**Gallus gallus DNA ligase (LIG3)**

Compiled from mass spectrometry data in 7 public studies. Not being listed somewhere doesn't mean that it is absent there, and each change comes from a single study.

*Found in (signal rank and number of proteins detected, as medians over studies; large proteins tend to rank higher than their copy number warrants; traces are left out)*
- bursa of Fabricius (Gallus gallus with Reticuloendotheliosis virus) [rank 660 of 5600 (1 study)]
- DT40 cells [rank 850 of 5100 (2 studies, 490 to 1200)]
- chondrogenic micromass culture [rank 1700 of 5900 (1 study)]
- midbrain [rank 2700 of 5800 (1 study)]
- brain [rank 4300 of 6300 (1 study)]

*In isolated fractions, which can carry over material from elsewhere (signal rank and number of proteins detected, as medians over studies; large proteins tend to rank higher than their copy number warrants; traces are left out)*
- DT40 cells, chromatin [rank 580 of 4200 (1 study)]

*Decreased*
- chondrogenic micromass cultures from chicken embryonic limb bud chondroprogenitor cells; day 15 vs day 1 of chondrogenic culture: 2.4-fold (n=3)

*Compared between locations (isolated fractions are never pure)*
- Gallus gallus embryo cells; migrasomes (collagen) vs cell body: 1.6-fold lower (n=3)
- Gallus gallus embryo cells; migrasomes (trypsin) vs cell body: 1.4-fold lower (n=2)